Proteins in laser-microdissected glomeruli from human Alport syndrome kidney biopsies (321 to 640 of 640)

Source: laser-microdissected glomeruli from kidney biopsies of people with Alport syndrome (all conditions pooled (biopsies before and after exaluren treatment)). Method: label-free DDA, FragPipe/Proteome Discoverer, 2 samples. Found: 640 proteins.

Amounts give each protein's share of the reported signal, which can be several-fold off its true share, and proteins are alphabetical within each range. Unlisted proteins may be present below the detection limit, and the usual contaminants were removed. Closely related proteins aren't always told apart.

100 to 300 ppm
A2ML1; ACSM2B; ACTN1; ACTR2; ACTR3; ADD1; ADH5; ANXA11; AP2B1; APMAP; ARHGAP1; ARHGDIB; ARPC4; ARPC5; ASAH1; ATP5PD; C8A; CA1; CANX; CAPZA2; CCT3.
CCT6A; CD47; CDH13; CHCHD3; CKAP4; CLIC4; CLTA; CLTB; CNDP2; CPNE3; CRYAB; CRYL1; CTSZ; CYB5R1; CYB5R3; DDX39B; DPP4; EEF1D; EEF1G; ELANE; ENPEP.
ERP44; ESYT1; F9; FASN; FSCN1; GANAB; GC; GLOD4; GNAI2; GPI; HADHB; HBG2; HK1; HLA-B; HNRNPA3; HNRNPC; HNRNPH1; HNRNPM; IDH1; IMMT; INF2.
IQGAP1; ISYNA1; ITGAV; ITIH4; LAP3; LMO7; LTF; LY6D; MACROH2A1; MAP1B; MAPK3; MAPRE1; ME1; MVP; MYL9; MYO1E; NEBL; NPEPPS; NPM1; NRIP2; PALLD.
PCK2; PDCD6IP; PFKM; PGD; PGM1; PHB2; PML; PPIB; PPP1R12A; PRDX5; PSMA5; PSMB5; PURA; RAB14; RAB5C; RAB7A; RAN; RARS1; RDX; RNH1; RPL27A.
RPL35A; RPL7A; RPS19; RPS3A; RPS6; RRBP1; S100A4; SEC61A1; SEMG2; SEPTIN2; SEPTIN7; SLC44A2; SLK; SOD2; SRSF1; SRSF6; SYNGR2; TCP1; TKT; TOM1L2; TPD52L2.
TPPP3; TXNDC5; UBA1; VAMP2; VAT1; VPS35; WARS1.

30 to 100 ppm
ACSM2A; ACTR1B; AHCYL2; AK1; AKAP12; AKR1B1; ALOXE3; ANP32A; AP2A1; AP2M1; APOB; APOL2; APRT; ARPC1A; ATP2A2; ATP5PB; ATP6V1A; BST2; CAND1; CAST; CBR1; CCT2; CCT8; CFH.
CNN2; COL12A1; COPB2; CORO1B; CSRP1; CSRP2; CTNNA1; CTNND1; CUBN; CYFIP1; DARS1; DBN1; DCTN1; DDAH2; DDN; DDX1; DDX17; DHX9; DNPEP; EEF1B2; EIF2S1; EIF3CL; EIF4A1; ELAVL1.
EMD; EPB41L2; EPRS1; ESYT2; FERMT3; FLOT1; FUBP1; GNAI1; GPHN; H1-10; HBE1; HDGF; HDGFL3; HNRNPA1; HNRNPD; HNRNPH3; HNRNPL; HSD17B4; HSPA4; IGLC2; IL36G; ILF3; INHBE; KCTD12.
KIF5B; LANCL1; LEMD2; LIMA1; LIN7C; LMNB1; LPP; MYOF; NAGK; NAPA; NDRG1; NECTIN2; NIBAN2; NONO; NPC2; NPHS1; NUMA1; Immunoglobulin alpha-2 heavy chain (P0DOX2); Immunoglobulin gamma-1 heavy chain (P0DOX5); PA2G4; PARVA; PCMT1; PDIA6; PECAM1.
PLCG2; PLD3; PLPBP; PRKCSH; PSMB9; PTBP1; RAB5A; RAB6A; RAD23B; RBMX; RIPOR1; RNASE7; RPL11; RPL17; RPL23; RPL28; RPLP2; RPS15A; RPS8; RUVBL2; S100A13; SBDS; SCRN1; SEPTIN8.
SEPTIN9; SERPINC1; SERPINH1; SLC4A1; SND1; SNX1; SNX12; SNX3; SRGAP2; ST13; TMOD3; TNKS1BP1; TNS2; TUBA4A; UBA2; UQCRB; WASL.

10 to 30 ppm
ABI1; AP1B1; CAPNS2; CAPZA1; CCT4; CD59; CFHR5; CFL2; COL4A3.
CRABP2; CRK; CTNNB1; DDB1; DDX3X; DNM2; EIF3E; EIF3L; EIF4H.
GBE1; GNAS; GOT2; GPX1; HARS1; HNRNPDL; KIRREL1; KRT8; KTN1.
MMRN2; MYH11; NFASC; NSFL1C; PAFAH1B1; PCYOX1; PRKACA; PRKDC; PSMD2.
RCN1; ROCK2; RPSA2; RTCB; SCARB2; SH3GLB1; SQOR; TBCA; TMPO.
TXNRD1; USO1; UTRN.

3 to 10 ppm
DYSF; MACF1.